# Krtcap3 – Keratinocyte-associated protein 3 in Mus musculus

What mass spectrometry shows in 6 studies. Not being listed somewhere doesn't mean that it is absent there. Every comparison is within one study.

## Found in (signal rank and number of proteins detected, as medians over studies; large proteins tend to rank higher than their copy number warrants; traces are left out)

- colon epithelium (Mus musculus with Citrobacter rodentium) — rank 2300 of 6300 (1 study)
- intestinal epithelial cells — rank 3100 of 7300 (1 study)
- Paneth cells (Mus musculus with Salmonella enterica) — rank 2500 of 4600 (1 study)
- Paneth cells — rank 2600 of 4600 (1 study)
- colon epithelial cells — rank 3500 of 7300 (2 studies, 3400 to 3700)
- pancreas — rank 5300 of 7900 (1 study)

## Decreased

- cerulein-induced acute pancreatitis vs sham [pancreas of mice]: 1.5× (n=6)